Title: Escherichia coli glcD – Glycolate oxidase subunit GlcD

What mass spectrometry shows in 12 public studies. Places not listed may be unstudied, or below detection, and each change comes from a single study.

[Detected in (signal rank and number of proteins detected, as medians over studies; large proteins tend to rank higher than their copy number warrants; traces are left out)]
cultured cells — #1100 of 2300 (8 studies, middle half 590 to 1300)
biofilm — #1700 of 2500 (1 study)

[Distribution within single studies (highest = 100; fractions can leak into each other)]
fractions of cultured cells: Tris/Triton X-100-soluble fraction 100, Tris-soluble fraction 14

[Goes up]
Escherichia coli K-12 MG1655 cultures; 5x rnpA49 amplification vs rnpA49 parent, both at 30 C: 2-fold (n=2)
Escherichia coli K-12 MG1655 cultures; 5x rnpA49 amplification vs rnpA49 parent, both at 40 C: 2.7-fold (n=2)

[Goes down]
Escherichia coli W3110 Δrha cells carrying a rhamnose-inducible expression vector, grown in LB; periplasmic hGH production (Hbp signal peptide) vs empty vector: 1.7-fold (n=3)
Escherichia coli K-12 MG1655 cells grown in Gutnick minimal medium and nitrogen-starved for 24 h; sdsR deletion vs wild type: 1.3-fold (n=3)
Escherichia coli K-12 MG1655 cells grown in Gutnick minimal medium and nitrogen-starved for 24 h; hfq deletion vs wild type: 1.5-fold (n=3)
Escherichia coli ATCC 25922 grown to early stationary phase in Mueller-Hinton broth; nitroxoline-resistant mutant M1 vs wild type: 5.5-fold (n=4)
Escherichia coli ATCC 25922 grown to early stationary phase in Mueller-Hinton broth; nitroxoline-resistant mutant M7 vs wild type: 4.7-fold (n=4)
Escherichia coli ATCC 25922 grown to early stationary phase in Mueller-Hinton broth; nitroxoline-resistant mutant M10 vs wild type: quantified only in wild type (n=4)
Escherichia coli BW25113 cells grown in Mueller Hinton broth, exponential phase; tolC ybjP double deletion vs wild type, exponential phase: 2-fold (n=3)
engineered E. coli strain MX203 cultures; 0.05 mM IPTG vs no IPTG, phaB plasmid: 5.3-fold (n=3)

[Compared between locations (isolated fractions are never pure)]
Escherichia coli K-12 MG1655 cells grown in LB to early stationary phase; Tris/Triton X-100-soluble fraction vs Tris-soluble fraction: 7.8-fold higher (n=3)